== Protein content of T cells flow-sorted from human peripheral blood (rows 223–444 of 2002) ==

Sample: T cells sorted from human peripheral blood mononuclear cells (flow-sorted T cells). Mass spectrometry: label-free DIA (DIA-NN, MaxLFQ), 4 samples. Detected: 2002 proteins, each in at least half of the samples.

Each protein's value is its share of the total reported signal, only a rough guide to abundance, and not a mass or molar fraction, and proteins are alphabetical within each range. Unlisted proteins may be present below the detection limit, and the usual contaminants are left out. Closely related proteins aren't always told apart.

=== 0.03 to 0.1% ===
gene name	description
ABHD14B	Putative protein-lysine deacylase ABHD14B
ACAA2	3-ketoacyl-CoA thiolase, mitochondrial
ACAP1	Arf-GAP with coiled-coil, ANK repeat and PH domain-containing protein 1
ACAT1	Acetyl-CoA acetyltransferase, mitochondrial
ACLY	ATP-citrate synthase
ACTN4	Alpha-actinin-4
ACTR2	Actin-related protein 2
AKR1B1	Aldo-keto reductase family 1 member B1
ALDH9A1	4-trimethylaminobutyraldehyde dehydrogenase
ALOX5AP	Arachidonate 5-lipoxygenase-activating protein
ANP32E	Acidic leucine-rich nuclear phosphoprotein 32 family member E
ANXA7	Annexin A7
APRT	Adenine phosphoribosyltransferase
ARPC3	Actin-related protein 2/3 complex subunit 3
ARPC5	Actin-related protein 2/3 complex subunit 5
BLMH	Bleomycin hydrolase
BUB3	Mitotic checkpoint protein BUB3
CAPG	Macrophage-capping protein
CAPN1	Calpain-1 catalytic subunit
CBR1	Carbonyl reductase [NADPH] 1
CCT2	T-complex protein 1 subunit beta
CCT4	T-complex protein 1 subunit delta
CCT6A	T-complex protein 1 subunit zeta
CCT8	T-complex protein 1 subunit theta
CD47	Leukocyte surface antigen CD47
CDC42	Cell division control protein 42 homolog
CLTC	Clathrin heavy chain 1
CNDP2	Cytosolic non-specific dipeptidase
CNN2	Calponin-2
COX4I1	Cytochrome c oxidase subunit 4 isoform 1, mitochondrial
CPA4	Carboxypeptidase A4
DBNL	Drebrin-like protein
DDX39B	Spliceosome RNA helicase DDX39B
DEK	Protein DEK
DENND1A	DENN domain-containing protein 1A
DHX9	ATP-dependent RNA helicase A
DLAT	Dihydrolipoyllysine-residue acetyltransferase component of pyruvate dehydrogenase complex, mitochondrial
ECM1	Extracellular matrix protein 1
EEF1D	Elongation factor 1-delta
EEF1G	Elongation factor 1-gamma
EIF2S1	Eukaryotic translation initiation factor 2 subunit 1
EIF2S3	Eukaryotic translation initiation factor 2 subunit 3
EIF3G	Eukaryotic translation initiation factor 3 subunit G
EIF4A3	Eukaryotic initiation factor 4A-III
EIF4B	Eukaryotic translation initiation factor 4B
EIF5A	Eukaryotic translation initiation factor 5A-1
EIF6	Eukaryotic translation initiation factor 6
ELAVL1	ELAV-like protein 1
ERP29	Endoplasmic reticulum resident protein 29
ESD	S-formylglutathione hydrolase
ETFA	Electron transfer flavoprotein subunit alpha, mitochondrial
FBL	rRNA 2'-O-methyltransferase fibrillarin
FERMT3	Fermitin family homolog 3
FH	Fumarate hydratase, mitochondrial
FKBP1A	Peptidyl-prolyl cis-trans isomerase FKBP1A
FYB1	FYN-binding protein 1
G6PD	Glucose-6-phosphate 1-dehydrogenase
GANAB	Neutral alpha-glucosidase AB
GATD3	Glutamine amidotransferase-like class 1 domain-containing protein 3, mitochondrial
GBP1	Guanylate-binding protein 1
GIMAP1	GTPase IMAP family member 1
GIMAP4	GTPase IMAP family member 4
GLIPR2	Golgi-associated plant pathogenesis-related protein 1
GLOD4	Glyoxalase domain-containing protein 4
GMPPB	Mannose-1-phosphate guanylyltransferase catalytic subunit beta
GOLGA3	Golgin subfamily A member 3
GPI	Glucose-6-phosphate isomerase
GRB2	Growth factor receptor-bound protein 2
GSR	Glutathione reductase, mitochondrial
GSTP1	Glutathione S-transferase P
H1-0	Histone H1.0
H1-10	Histone H1.10
HADHB	Trifunctional enzyme subunit beta, mitochondrial
HARS1	Histidine--tRNA ligase, cytoplasmic
HEXA	Beta-hexosaminidase subunit alpha
HK1	Hexokinase-1
HLA-A	HLA class I histocompatibility antigen, A alpha chain
HLA-C	HLA class I histocompatibility antigen, C alpha chain
HMGN1	Non-histone chromosomal protein HMG-14
HNRNPA0	Heterogeneous nuclear ribonucleoprotein A0
HNRNPF	Heterogeneous nuclear ribonucleoprotein F
HNRNPUL2	Heterogeneous nuclear ribonucleoprotein U-like protein 2
HSDL2	Hydroxysteroid dehydrogenase-like protein 2
HSPE1	10 kDa heat shock protein, mitochondrial
IDH2	Isocitrate dehydrogenase [NADP], mitochondrial
IFI16	Gamma-interferon-inducible protein 16
IQGAP1	Ras GTPase-activating-like protein IQGAP1
ITGB2	Integrin beta-2
KHSRP	Far upstream element-binding protein 2
LAMP1	Lysosome-associated membrane glycoprotein 1
LBR	Delta(14)-sterol reductase LBR
LGALS1	Galectin-1
LTA4H	Leukotriene A-4 hydrolase
MACF1	Microtubule-actin cross-linking factor 1, isoforms 1/2/3/4/5
MACROH2A1	Core histone macro-H2A.1
MAGOH/MAGOHB	Protein mago nashi homolog
MATR3	Matrin-3
MVP	Major vault protein
NACA	Nascent polypeptide-associated complex subunit alpha, muscle-specific form
NAP1L4	Nucleosome assembly protein 1-like 4
NOL10	Nucleolar protein 10
NSFL1C	NSFL1 cofactor p47
OGDH	2-oxoglutarate dehydrogenase complex component E1
P4HB	Protein disulfide-isomerase
PA2G4	Proliferation-associated protein 2G4
PAFAH1B3	Platelet-activating factor acetylhydrolase IB subunit alpha1
PARK7	Parkinson disease protein 7
PARP1	Poly [ADP-ribose] polymerase 1
PAXX	Protein PAXX
PDCD4	Programmed cell death protein 4
PGAM1	Phosphoglycerate mutase 1
PGM2	Phosphopentomutase
PHB2	Prohibitin-2
PIP4K2A	Phosphatidylinositol 5-phosphate 4-kinase type-2 alpha
POF1B	Protein POF1B
PPA2	Inorganic pyrophosphatase 2, mitochondrial
PPIB	Peptidyl-prolyl cis-trans isomerase B
PRDX6	Peroxiredoxin-6
PRPF19	Pre-mRNA-processing factor 19
PSMA2	Proteasome subunit alpha type-2
PSMA3	Proteasome subunit alpha type-3
PSMA5	Proteasome subunit alpha type-5
PSMB10	Proteasome subunit beta type-10
PSMB2	Proteasome subunit beta type-2
PSMB4	Proteasome subunit beta type-4
PSME2	Proteasome activator complex subunit 2
PTBP1	Polypyrimidine tract-binding protein 1
PTGES3	Prostaglandin E synthase 3
PTPN6	Tyrosine-protein phosphatase non-receptor type 6
PYM1	Partner of Y14 and mago
RAB1B	Ras-related protein Rab-1B
RAB7A	Ras-related protein Rab-7a
RAB8B	Ras-related protein Rab-8B
RALY	RNA-binding protein Raly
RANBP1	Ran-specific GTPase-activating protein
RBBP4	Histone-binding protein RBBP4
RBM3	RNA-binding protein 3
RHOA	Transforming protein RhoA
RPL10A	Large ribosomal subunit protein uL1
RPL12	Large ribosomal subunit protein uL11
RPL13A	Large ribosomal subunit protein uL13
RPL15	Large ribosomal subunit protein eL15
RPL17	Large ribosomal subunit protein uL22
RPL18	Large ribosomal subunit protein eL18
RPL23A	Large ribosomal subunit protein uL23
RPL26	Large ribosomal subunit protein uL24
RPL27	Large ribosomal subunit protein eL27
RPL27A	Large ribosomal subunit protein uL15
RPL3	Large ribosomal subunit protein uL3
RPL34	Large ribosomal subunit protein eL34
RPL35A	Large ribosomal subunit protein eL33
RPL4	Large ribosomal subunit protein uL4
RPL5	Large ribosomal subunit protein uL18
RPL6	Large ribosomal subunit protein eL6
RPLP0	Large ribosomal subunit protein uL10
RPS15A	Small ribosomal subunit protein uS8
RPS16	Small ribosomal subunit protein uS9
RPS2	Small ribosomal subunit protein uS5
RPS20	Small ribosomal subunit protein uS10
RPS26	Small ribosomal subunit protein eS26
RPS5	Small ribosomal subunit protein uS7
RPS9	Small ribosomal subunit protein uS4
RTN4	Reticulon-4
S100A11	Protein S100-A11
S100A8	Protein S100-A8
SARNP	SAP domain-containing ribonucleoprotein
SDHA	Succinate dehydrogenase [ubiquinone] flavoprotein subunit, mitochondrial
SEPTIN6	Septin-6
SND1	Staphylococcal nuclease domain-containing protein 1
SNRNP200	U5 small nuclear ribonucleoprotein 200 kDa helicase
SNRPA	U1 small nuclear ribonucleoprotein A
SOD2	Superoxide dismutase [Mn], mitochondrial
SPCS3	Signal peptidase complex subunit 3
SPTAN1	Spectrin alpha chain, non-erythrocytic 1
SPTBN1	Spectrin beta chain, non-erythrocytic 1
SQOR	Sulfide:quinone oxidoreductase, mitochondrial
SRI	Sorcin
SRRT	Serrate RNA effector molecule homolog
SRSF1	Serine/arginine-rich splicing factor 1
SRSF7	Serine/arginine-rich splicing factor 7
SSB	Lupus La protein
SSBP1	Single-stranded DNA-binding protein, mitochondrial
SSR1	Translocon-associated protein subunit alpha
ST13	Hsc70-interacting protein
STAT1	Signal transducer and activator of transcription 1-alpha/beta
STIP1	Stress-induced-phosphoprotein 1
SUCLG2	Succinate--CoA ligase [GDP-forming] subunit beta, mitochondrial
SUMO2	Small ubiquitin-related modifier 2
TAPBP	Tapasin
TCP1	T-complex protein 1 subunit alpha
TES	Testin
TLN1	Talin-1
TMA7	Translation machinery-associated protein 7
TOR1AIP1	Torsin-1A-interacting protein 1
TPM4	Tropomyosin alpha-4 chain
TUBB4B	Tubulin beta-4B chain
UBA1	Ubiquitin-like modifier-activating enzyme 1
UBE2N	Ubiquitin-conjugating enzyme E2 N
UQCRC2	Cytochrome b-c1 complex subunit 2, mitochondrial
UQCRFS1	Cytochrome b-c1 complex subunit Rieske, mitochondrial
VCP	Transitional endoplasmic reticulum ATPase
VDAC1	Non-selective voltage-gated ion channel VDAC1
WAS	Actin nucleation-promoting factor WAS
WIPF1	WAS/WASL-interacting protein family member 1
XRCC5	X-ray repair cross-complementing protein 5

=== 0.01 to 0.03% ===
gene name	protein name
ACTN1	Alpha-actinin-1
APBB1IP	Amyloid beta A4 precursor protein-binding family B member 1-interacting protein
ARF3/ARF1	ADP-ribosylation factor 3
BIN2	Bridging integrator 2
CD3E	T-cell surface glycoprotein CD3 epsilon chain
CYRIB	CYFIP-related Rac1 interactor B
DECR1	2,4-dienoyl-CoA reductase [(3E)-enoyl-CoA-producing], mitochondrial
EIF3C	Eukaryotic translation initiation factor 3 subunit C
HNRNPAB	Heterogeneous nuclear ribonucleoprotein A/B
LCK	Tyrosine-protein kinase Lck
MPO	Myeloperoxidase
PKP1	Plakophilin-1
RPA1	Replication protein A 70 kDa DNA-binding subunit
SEPTIN1	Septin-1
SNRPD3	Small nuclear ribonucleoprotein Sm D3
TFAM	Transcription factor A, mitochondrial
UGP2	UTP--glucose-1-phosphate uridylyltransferase